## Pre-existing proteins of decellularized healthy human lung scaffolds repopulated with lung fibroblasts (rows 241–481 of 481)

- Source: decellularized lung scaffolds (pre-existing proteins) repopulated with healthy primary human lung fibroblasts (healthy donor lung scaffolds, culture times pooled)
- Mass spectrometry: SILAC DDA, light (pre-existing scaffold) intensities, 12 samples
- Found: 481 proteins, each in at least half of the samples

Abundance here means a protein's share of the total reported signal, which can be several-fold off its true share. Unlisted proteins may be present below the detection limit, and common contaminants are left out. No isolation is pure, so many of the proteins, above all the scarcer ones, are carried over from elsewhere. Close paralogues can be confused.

| Symbol | Protein | Amount (ppm) | Detected in | Usual location |
| --- | --- | --- | --- | --- |
| PCBP2 | Poly(rC)-binding protein 2 | 74 | 12/12 | nucleus and cytoplasm |
| COL5A1 | Collagen alpha-1(V) chain | 73 | 6/12 | secreted and extracellular space |
| OLFML3 | Olfactomedin-like protein 3 | 73 | 9/12 | secreted |
| RGN | Regucalcin | 72 | 12/12 | cytoplasm |
| RPS27A/UBA52/UBB/… | Ubiquitin-ribosomal protein eS31 fusion protein | 69 | 12/12 | cytoplasm and nucleus |
| ILK | Scaffold protein ILK | 68 | 11/12 | cell junction and focal adhesion |
| RAN | GTP-binding nuclear protein Ran | 68 | 12/12 | nucleus and cytoplasm |
| PRDX1 | Peroxiredoxin-1 | 67 | 12/12 | cytoplasm and melanosome |
| APOM | Apolipoprotein M | 67 | 10/12 | secreted |
| COX7A2 | Cytochrome c oxidase subunit 7A2, mitochondrial | 67 | 11/12 | mitochondrion |
| TMEM43 | Transmembrane protein 43 | 67 | 12/12 | endoplasmic reticulum and nucleus |
| FLOT2 | Flotillin-2 | 64 | 11/12 | cell membrane and membrane |
| HNRNPM | Heterogeneous nuclear ribonucleoprotein M | 63 | 12/12 | nucleus and nucleolus |
| CAVIN1 | Caveolae-associated protein 1 | 62 | 10/12 | membrane and caveola |
| DNASE1L3 | Deoxyribonuclease gamma | 62 | 8/12 | nucleus and endoplasmic reticulum |
| RPL4 | Large ribosomal subunit protein uL4 | 61 | 11/12 | cytoplasm |
| PDLIM7 | PDZ and LIM domain protein 7 | 60 | 10/12 | cytoplasm and cytoskeleton |
| SLC25A11 | Mitochondrial 2-oxoglutarate/malate carrier protein | 60 | 9/12 | mitochondrion |
| PGM1 | Phosphoglucomutase-1 | 60 | 9/12 | cytoplasm |
| EIF4A1 | Eukaryotic initiation factor 4A-I | 59 | 12/12 | cytoplasm and perinuclear region |
| CLEC3B | Tetranectin | 59 | 11/12 | secreted |
| SFXN3 | Sideroflexin-3 | 58 | 12/12 | mitochondrion |
| RNASE4 | Ribonuclease 4 | 58 | 12/12 | secreted |
| TMEM109 | Voltage-gated monoatomic cation channel TMEM109 | 57 | 12/12 | nucleus and endoplasmic reticulum |
| SEPTIN2 | Septin-2 | 56 | 8/12 | cytoplasm and cytoskeleton |
| VCL | Vinculin | 56 | 10/12 | cell membrane and cell junction |
| CANX | Calnexin | 56 | 11/12 | endoplasmic reticulum and mitochondrion |
| MVP | Major vault protein | 55 | 12/12 | cytoplasm and nucleus |
| NT5E | 5'-nucleotidase | 54 | 11/12 | cell membrane |
| SERPINH1 | Serpin H1 | 54 | 12/12 | endoplasmic reticulum |
| ALOX5AP | Arachidonate 5-lipoxygenase-activating protein | 53 | 9/12 | nucleus and endoplasmic reticulum |
| ADH1B | All-trans-retinol dehydrogenase [NAD(+)] ADH1B | 52 | 12/12 | cytoplasm |
| WNT11 | Protein Wnt-11 | 52 | 9/12 | secreted and extracellular space |
| CFL1 | Cofilin-1 | 51 | 11/12 | nucleus and cytoplasm |
| RPS3 | Small ribosomal subunit protein uS3 | 51 | 11/12 | cytoplasm and nucleus |
| HLA-B | HLA class I histocompatibility antigen, B alpha chain | 50 | 10/12 | cell membrane and endoplasmic reticulum |
| RBP4 | Retinol-binding protein 4 | 50 | 10/12 | secreted |
| ATP5F1B | ATP synthase F(1) complex subunit beta, mitochondrial | 50 | 12/12 | mitochondrion |
| CD9 | CD9 antigen | 49 | 9/12 | cell membrane and membrane |
| ATP1A1 | Sodium/potassium-transporting ATPase subunit alpha-1 | 49 | 10/12 | cell membrane and basolateral cell membrane |
| S100A4 | Protein S100-A4 | 49 | 7/12 | secreted and nucleus |
| S100A6 | Protein S100-A6 | 49 | 12/12 | nucleus and cytoplasm |
| NONO | Non-POU domain-containing octamer-binding protein | 48 | 12/12 | nucleus and nucleolus |
| HNRNPH1 | Heterogeneous nuclear ribonucleoprotein H | 48 | 12/12 | nucleus and nucleoplasm |
| RAP1A/RAP1B/RAP1BL | Ras-related protein Rap-1A | 47 | 12/12 | cell membrane and cytoplasm |
| BANF1 | Barrier-to-autointegration factor | 47 | 9/12 | nucleus and chromosome |
| RAB6B/RAB6A/RAB39A | Ras-related protein Rab-6B | 46 | 12/12 | Golgi and endoplasmic reticulum |
| WNT2 | Protein Wnt-2 | 44 | 9/12 | secreted and extracellular space |
| AHNAK | Neuroblast differentiation-associated protein AHNAK | 44 | 11/12 | nucleus |
| IGHA1/IGHA2 | Immunoglobulin heavy constant alpha 1 | 43 | 8/12 | secreted and cell membrane |
| CHRDL1 | Chordin-like protein 1 | 43 | 7/12 | secreted |
| SFTPB | Pulmonary surfactant-associated protein B | 43 | 8/12 | secreted and extracellular space |
| HSP90B1 | Endoplasmin | 43 | 12/12 | endoplasmic reticulum and sarcoplasmic reticulum lumen |
| RPL14 | Large ribosomal subunit protein eL14 | 42 | 12/12 | cytoplasm |
| HLA-C/HLA-A/HLA-H | HLA class I histocompatibility antigen, C alpha chain | 42 | 9/12 | cell membrane and endoplasmic reticulum |
| HNRNPH2 | Heterogeneous nuclear ribonucleoprotein H2 | 42 | 11/12 | nucleus and nucleoplasm |
| SPTAN1 | Spectrin alpha chain, non-erythrocytic 1 | 42 | 11/12 | cytoplasm and cytoskeleton |
| TM9SF3 | Transmembrane 9 superfamily member 3 | 42 | 8/12 | membrane |
| CHST14 | Carbohydrate sulfotransferase 14 | 41 | 7/12 | Golgi |
| SLC25A1 | Tricarboxylate transport protein, mitochondrial | 41 | 10/12 | mitochondrion |
| S100A11 | Protein S100-A11 | 41 | 12/12 | cytoplasm and nucleus |
| DSTN | Destrin | 40 | 11/12 |  |
| SERPINA1 | Alpha-1-antitrypsin | 40 | 8/12 | secreted and endoplasmic reticulum |
| ALDOA | Fructose-bisphosphate aldolase A | 39 | 10/12 | cytoplasm and myofibril |
| HRG | Histidine-rich glycoprotein | 39 | 11/12 | secreted |
| NNT | NAD(P) transhydrogenase, mitochondrial | 39 | 10/12 | mitochondrion |
| ITGB1 | Integrin beta-1 | 38 | 12/12 | cell membrane and cell projection |
| SSR4 | Translocon-associated protein subunit delta | 38 | 11/12 | endoplasmic reticulum |
| CDH1 | Cadherin-1 | 37 | 9/12 | cell junction and adherens junction |
| TGFB1I1 | Transforming growth factor beta-1-induced transcript 1 protein | 36 | 10/12 | cell junction and focal adhesion |
| SPTBN1 | Spectrin beta chain, non-erythrocytic 1 | 36 | 10/12 | cytoplasm and cytoskeleton |
| ATP5F1C | ATP synthase F(1) complex subunit gamma, mitochondrial | 36 | 11/12 | mitochondrion |
| CYB5R3 | NADH-cytochrome b5 reductase 3 | 35 | 12/12 | endoplasmic reticulum and mitochondrion |
| HSPA5 | Endoplasmic reticulum chaperone BiP | 35 | 12/12 | endoplasmic reticulum and melanosome |
| PGRMC1 | Membrane-associated progesterone receptor component 1 | 35 | 10/12 | microsome membrane and smooth endoplasmic reticulum membrane |
| LMAN1 | Protein ERGIC-53 | 35 | 10/12 | endoplasmic reticulum and Golgi |
| BHMT | Betaine--homocysteine S-methyltransferase 1 | 34 | 6/12 | cytoplasm and cytosol |
| MYO1B | Unconventional myosin-Ib | 34 | 11/12 |  |
| SEPTIN7 | Septin-7 | 34 | 12/12 | cytoplasm and chromosome |
| SLC25A24 | Mitochondrial adenyl nucleotide antiporter SLC25A24 | 34 | 12/12 | mitochondrion |
| NDUFB10 | NADH dehydrogenase [ubiquinone] 1 beta subcomplex subunit 10 | 34 | 9/12 | mitochondrion |
| NES | Nestin | 34 | 7/12 |  |
| ERLIN2 | Erlin-2 | 33 | 12/12 | endoplasmic reticulum |
| MTCH2 | Mitochondrial carrier homolog 2 | 33 | 10/12 | mitochondrion |
| AQP1 | Aquaporin-1 | 33 | 8/12 | cell membrane |
| TAP2 | Antigen peptide transporter 2 | 32 | 10/12 | endoplasmic reticulum |
| DKK2 | Dickkopf-related protein 2 | 32 | 7/12 | secreted |
| SUSD2 | Sushi domain-containing protein 2 | 32 | 7/12 | cell membrane |
| PRG2 | Bone marrow proteoglycan | 32 | 7/12 | secreted and cytoplasmic vesicle |
| GDF10 | Growth/differentiation factor 10 | 32 | 6/12 | secreted |
| PFN1 | Profilin-1 | 31 | 12/12 | cytoplasm and cytoskeleton |
| NME2/NME2P1 | Nucleoside diphosphate kinase B | 31 | 9/12 | cytoplasm and cell projection |
| TAPBP | Tapasin | 31 | 12/12 | endoplasmic reticulum |
| COL5A3 | Collagen alpha-3(V) chain | 31 | 8/12 | secreted and extracellular space |
| EFEMP2 | EGF-containing fibulin-like extracellular matrix protein 2 | 31 | 7/12 | secreted and extracellular space |
| CORO1A | Coronin-1A | 31 | 11/12 | cytoplasm and cytoskeleton |
| CRYAB | Alpha-crystallin B chain | 31 | 8/12 | cytoplasm and nucleus |
| HNRNPK | Heterogeneous nuclear ribonucleoprotein K | 31 | 10/12 | cytoplasm and nucleus |
| NUMA1 | Nuclear mitotic apparatus protein 1 | 31 | 6/12 | nucleus and nucleoplasm |
| RAB1A | Ras-related protein Rab-1A | 31 | 11/12 | Golgi and endoplasmic reticulum |
| SUN1 | SUN domain-containing protein 1 | 30 | 11/12 | nucleus |
| RPS2 | Small ribosomal subunit protein uS5 | 29 | 10/12 | cytoplasm and nucleus |
| COX6C | Cytochrome c oxidase subunit 6C | 28 | 6/12 | mitochondrion |
| MME | Neprilysin | 28 | 6/12 | cell membrane |
| EPPK1 | Epiplakin | 28 | 9/12 | cytoplasm and cytoskeleton |
| ACO1 | Cytoplasmic aconitate hydratase | 28 | 7/12 | cytoplasm and cytosol |
| HLA-DRB1 | HLA class II histocompatibility antigen, DRB1 beta chain | 27 | 7/12 | cell membrane and endoplasmic reticulum |
| CALR | Calreticulin | 27 | 12/12 | endoplasmic reticulum and cytoplasm |
| MACF1 | Microtubule-actin cross-linking factor 1, isoforms 1/2/3/4/5 | 27 | 6/12 | cytoplasm and cytoskeleton |
| FMOD | Fibromodulin | 27 | 12/12 | secreted and extracellular space |
| RPSA | Small ribosomal subunit protein uS2 | 26 | 12/12 | cell membrane and cytoplasm |
| PRDX2 | Peroxiredoxin-2 | 26 | 12/12 | cytoplasm |
| APOB | Apolipoprotein B-100 | 26 | 7/12 | cytoplasm and secreted |
| HNRNPF | Heterogeneous nuclear ribonucleoprotein F | 26 | 10/12 | nucleus and nucleoplasm |
| RPLP0/RPLP0P6 | Large ribosomal subunit protein uL10 | 25 | 11/12 | nucleus and cytoplasm |
| RAC2 | Ras-related C3 botulinum toxin substrate 2 | 25 | 9/12 | cytoplasm |
| SFXN1 | Sideroflexin-1 | 25 | 10/12 | mitochondrion |
| SFPQ | Splicing factor, proline- and glutamine-rich | 25 | 9/12 | nucleus and cytoplasm |
| ABI3BP | Target of Nesh-SH3 | 24 | 7/12 | secreted |
| PRG4 | Proteoglycan 4 | 24 | 8/12 | secreted |
| BCAP31 | B-cell receptor-associated protein 31 | 24 | 7/12 | endoplasmic reticulum |
| GALK1 | Galactokinase | 23 | 8/12 |  |
| RRAS | Ras-related protein R-Ras | 23 | 10/12 | cell membrane |
| WNT9A | Protein Wnt-9a | 23 | 7/12 | secreted and extracellular space |
| CNN2 | Calponin-2 | 23 | 10/12 |  |
| TMED9 | Transmembrane emp24 domain-containing protein 9 | 23 | 10/12 | endoplasmic reticulum and Golgi |
| AEBP1 | Adipocyte enhancer-binding protein 1 | 23 | 8/12 | secreted and cytoplasm |
| PLG | Plasminogen | 23 | 8/12 | secreted |
| RPS11 | Small ribosomal subunit protein uS17 | 23 | 7/12 | cytoplasm and nucleus |
| DPYSL3 | Dihydropyrimidinase-related protein 3 | 23 | 9/12 | cytoplasm and cell projection |
| RPL15 | Large ribosomal subunit protein eL15 | 22 | 9/12 | cytoplasm |
| IDH1 | Isocitrate dehydrogenase [NADP] cytoplasmic | 22 | 9/12 | cytoplasm and cytosol |
| ATP2A3 | Sarcoplasmic/endoplasmic reticulum calcium ATPase 3 | 21 | 7/12 | nucleus and endoplasmic reticulum |
| SLC25A12 | Electrogenic aspartate/glutamate antiporter SLC25A12, mitochondrial | 21 | 8/12 | mitochondrion |
| HADHB | Trifunctional enzyme subunit beta, mitochondrial | 21 | 9/12 | mitochondrion and endoplasmic reticulum |
| TPI1 | Triosephosphate isomerase | 20 | 11/12 | cytoplasm |
| VASP | Vasodilator-stimulated phosphoprotein | 20 | 9/12 | cytoplasm and cytoskeleton |
| RPL18 | Large ribosomal subunit protein eL18 | 20 | 10/12 | cytoplasm and cytosol |
| SURF4 | Surfeit locus protein 4 | 19 | 11/12 | endoplasmic reticulum and Golgi |
| GSTP1 | Glutathione S-transferase P | 19 | 8/12 | cytoplasm and mitochondrion |
| EEF1G | Elongation factor 1-gamma | 19 | 12/12 |  |
| WNT2B | Protein Wnt-2b | 19 | 9/12 | secreted and extracellular space |
| CAMK2D | Calcium/calmodulin-dependent protein kinase type II subunit delta | 19 | 8/12 | cell membrane and sarcolemma |
| UQCRC1 | Cytochrome b-c1 complex subunit 1, mitochondrial | 18 | 7/12 | mitochondrion |
| COMP | Cartilage oligomeric matrix protein | 18 | 6/12 | secreted and extracellular space |
| PLVAP | Plasmalemma vesicle-associated protein | 18 | 6/12 | cell membrane and membrane |
| CRTAC1 | Cartilage acidic protein 1 | 18 | 6/12 | secreted and extracellular space |
| MGST3 | Glutathione S-transferase 3, mitochondrial | 17 | 6/12 | mitochondrion |
| RPS9 | Small ribosomal subunit protein uS4 | 17 | 6/12 | cytoplasm and nucleus |
| HNRNPU | Heterogeneous nuclear ribonucleoprotein U | 17 | 6/12 | nucleus and chromosome |
| PGAM1/PGAM4 | Phosphoglycerate mutase 1 | 17 | 10/12 |  |
| ANXA6 | Annexin A6 | 17 | 12/12 | cytoplasm and melanosome |
| COL8A1 | Collagen alpha-1(VIII) chain | 17 | 6/12 | secreted and extracellular space |
| FHL1 | Four and a half LIM domains protein 1 | 17 | 8/12 | cytoplasm and nucleus |
| STING1 | Stimulator of interferon genes protein | 17 | 6/12 | endoplasmic reticulum and cytoplasm |
| HNRNPA2B1 | Heterogeneous nuclear ribonucleoproteins A2/B1 | 16 | 8/12 | nucleus and nucleoplasm |
| RPL23 | Large ribosomal subunit protein uL14 | 16 | 10/12 | cytoplasm |
| RPLP1 | Large ribosomal subunit protein P1 | 16 | 9/12 |  |
| ARF1/ARF3 | ADP-ribosylation factor 1 | 16 | 9/12 | Golgi and synapse |
| NDUFA13 | NADH dehydrogenase [ubiquinone] 1 alpha subcomplex subunit 13 | 16 | 8/12 | mitochondrion and nucleus |
| F13A1 | Coagulation factor XIII A chain | 16 | 8/12 | cytoplasm and secreted |
| GANAB | Neutral alpha-glucosidase AB | 15 | 11/12 | endoplasmic reticulum and Golgi |
| MIF | Macrophage migration inhibitory factor | 15 | 10/12 | secreted and cytoplasm |
| PALLD | Palladin | 14 | 7/12 | cytoplasm and cytoskeleton |
| RPL10/RPL10L | Large ribosomal subunit protein uL16 | 14 | 10/12 | cytoplasm |
| KIAA1671 | Uncharacterized protein KIAA1671 | 14 | 6/12 |  |
| ATP5PB | ATP synthase peripheral stalk subunit b, mitochondrial | 14 | 6/12 | mitochondrion |
| ESYT1 | Extended synaptotagmin-1 | 13 | 10/12 | endoplasmic reticulum and cell membrane |
| SORD | Sorbitol dehydrogenase | 13 | 6/12 | mitochondrion and cell projection |
| PDIA3 | Protein disulfide-isomerase A3 | 13 | 11/12 | endoplasmic reticulum and melanosome |
| LASP1 | LIM and SH3 domain protein 1 | 13 | 9/12 | cytoplasm and cell cortex |
| RPL13 | Large ribosomal subunit protein eL13 | 13 | 7/12 | cytoplasm |
| MYO1D | Unconventional myosin-Id | 13 | 6/12 | cytoplasm and perikaryon |
| ALDH9A1 | 4-trimethylaminobutyraldehyde dehydrogenase | 13 | 6/12 | cytoplasm and cytosol |
| CBR3 | Carbonyl reductase [NADPH] 3 | 13 | 9/12 | cytoplasm |
| RPS8 | Small ribosomal subunit protein eS8 | 12 | 8/12 | cytoplasm and membrane |
| RPL6 | Large ribosomal subunit protein eL6 | 12 | 9/12 | cytoplasm and cytosol |
| ADK | Adenosine kinase | 12 | 6/12 | nucleus and cytoplasm |
| GREM2 | Gremlin-2 | 12 | 8/12 | secreted |
| HSPA12B | Heat shock 70 kDa protein 12B | 12 | 7/12 |  |
| LEMD2 | LEM domain-containing protein 2 | 12 | 8/12 | nucleus and cytoplasm |
| QSOX1 | Sulfhydryl oxidase 1 | 12 | 7/12 | Golgi and secreted |
| YWHAE | 14-3-3 protein epsilon | 11 | 8/12 | nucleus and cytoplasm |
| C8G | Complement component C8 gamma chain | 11 | 8/12 | secreted and target cell membrane |
| ACTR3 | Actin-related protein 3 | 11 | 9/12 | cytoplasm and cytoskeleton |
| RPS3A | Small ribosomal subunit protein eS1 | 11 | 6/12 | cytoplasm and nucleus |
| SOSTDC1 | Sclerostin domain-containing protein 1 | 11 | 6/12 | secreted |
| CPB2 | Carboxypeptidase B2 | 11 | 7/12 | secreted |
| TMED7 | Transmembrane emp24 domain-containing protein 7 | 11 | 7/12 | endoplasmic reticulum and Golgi |
| STT3B | Dolichyl-diphosphooligosaccharide--protein glycosyltransferase subunit STT3B | 11 | 8/12 | endoplasmic reticulum |
| RPS16 | Small ribosomal subunit protein uS9 | 11 | 9/12 | cytoplasm and nucleus |
| LFNG | Beta-1,3-N-acetylglucosaminyltransferase lunatic fringe | 11 | 7/12 | Golgi |
| SEC61B | Protein transport protein Sec61 subunit beta | 10 | 6/12 | endoplasmic reticulum |
| CLIC1 | Chloride intracellular channel protein 1 | 10 | 8/12 | nucleus and cytoplasm |
| LIMS1 | LIM and senescent cell antigen-like-containing domain protein 1 | 10 | 6/12 | cell junction and focal adhesion |
| RPS18 | Small ribosomal subunit protein uS13 | 9.9 | 11/12 | cytoplasm |
| RPS24 | Small ribosomal subunit protein eS24 | 9.7 | 8/12 | cytoplasm and nucleus |
| GREM1 | Gremlin-1 | 9.7 | 9/12 | secreted |
| CPA3 | Mast cell carboxypeptidase A | 9.1 | 7/12 | cytoplasmic vesicle and secretory vesicle |
| CORO1C | Coronin-1C | 8.8 | 10/12 | cell membrane and cell projection |
| P4HB | Protein disulfide-isomerase | 8.5 | 10/12 | endoplasmic reticulum and melanosome |
| APRT | Adenine phosphoribosyltransferase | 8.5 | 8/12 | cytoplasm |
| RPS4X | Small ribosomal subunit protein eS4, X isoform | 8.1 | 9/12 | cytoplasm and nucleus |
| ECM1 | Extracellular matrix protein 1 | 8 | 7/12 | secreted and extracellular space |
| MFGE8 | Lactadherin | 7.9 | 8/12 | membrane and secreted |
| HNRNPC/HNRNPCL4/HNRNPCL1/… | Heterogeneous nuclear ribonucleoproteins C1/C2 | 7.7 | 9/12 | nucleus |
| HMCN1 | Hemicentin-1 | 7.6 | 6/12 | secreted and extracellular space |
| UGDH | UDP-glucose 6-dehydrogenase | 7.2 | 9/12 |  |
| PPIB | Peptidyl-prolyl cis-trans isomerase B | 7.1 | 9/12 | virion and endoplasmic reticulum |
| CFH | Complement factor H | 6.8 | 6/12 | secreted |
| HNRNPD | Heterogeneous nuclear ribonucleoprotein D0 | 6.8 | 9/12 | nucleus and cytoplasm |
| PSAT1 | Phosphoserine aminotransferase | 6.8 | 6/12 |  |
| TXNDC5 | Thioredoxin domain-containing protein 5 | 6.8 | 9/12 | endoplasmic reticulum |
| CELSR1 | Cadherin EGF LAG seven-pass G-type receptor 1 | 6.8 | 7/12 | cell membrane |
| RPL18A | Large ribosomal subunit protein eL20 | 6.7 | 6/12 | cytoplasm |
| RPS10 | Small ribosomal subunit protein eS10 | 6.5 | 9/12 | cytoplasm and nucleus |
| MYO1F | Unconventional myosin-If | 6.2 | 6/12 |  |
| CCT6A | T-complex protein 1 subunit zeta | 6 | 8/12 | cytoplasm |
| KANK2 | KN motif and ankyrin repeat domain-containing protein 2 | 6 | 6/12 | cytoplasm and mitochondrion |
| NPM1 | Nucleophosmin | 6 | 7/12 | nucleus and nucleolus |
| EIF5A/EIF5A2/EIF5AL1 | Eukaryotic translation initiation factor 5A-1 | 5.9 | 7/12 | cytoplasm and nucleus |
| RPS7 | Small ribosomal subunit protein eS7 | 5.8 | 8/12 | cytoplasm and cytoskeleton |
| HSPD1 | 60 kDa heat shock protein, mitochondrial | 5.7 | 10/12 | mitochondrion |
| SPCS2 | Signal peptidase complex subunit 2 | 5.7 | 6/12 | endoplasmic reticulum |
| BCAM | Basal cell adhesion molecule | 5.4 | 6/12 | cell membrane |
| CBR1 | Carbonyl reductase [NADPH] 1 | 5.4 | 6/12 | cytoplasm |
| CAPZA1 | F-actin-capping protein subunit alpha-1 | 5.4 | 6/12 | cytoplasm and cytoskeleton |
| WDR1 | WD repeat-containing protein 1 | 5.3 | 6/12 | cytoplasm and cytoskeleton |
| MATR3 | Matrin-3 | 5.2 | 6/12 | nucleus |
| LTBP4 | Latent-transforming growth factor beta-binding protein 4 | 5.2 | 6/12 | secreted and extracellular space |
| YWHAZ | 14-3-3 protein zeta/delta | 4.6 | 7/12 | cytoplasm and melanosome |
| HNRNPA1/HNRNPA1L2 | Heterogeneous nuclear ribonucleoprotein A1 | 4.5 | 8/12 | nucleus and cytoplasm |
| PDIA6 | Protein disulfide-isomerase A6 | 4.4 | 8/12 | endoplasmic reticulum and cell membrane |
| G6PD | Glucose-6-phosphate 1-dehydrogenase | 4.3 | 8/12 | cytoplasm and cytosol |
| MDN1 | Midasin | 4.1 | 6/12 | nucleus and nucleolus |
| VAT1 | Synaptic vesicle membrane protein VAT-1 homolog | 3.8 | 7/12 | cytoplasm and mitochondrion |
| EPX | Eosinophil peroxidase | 3.4 | 6/12 | cytoplasmic granule |
| CCT3 | T-complex protein 1 subunit gamma | 3.4 | 7/12 | cytoplasm |
| VCP | Transitional endoplasmic reticulum ATPase | 3.2 | 6/12 | cytoplasm and cytosol |
| PRDX6 | Peroxiredoxin-6 | 2.8 | 6/12 | cytoplasm and lysosome |
| CALU | Calumenin | 2.2 | 10/12 | endoplasmic reticulum and Golgi |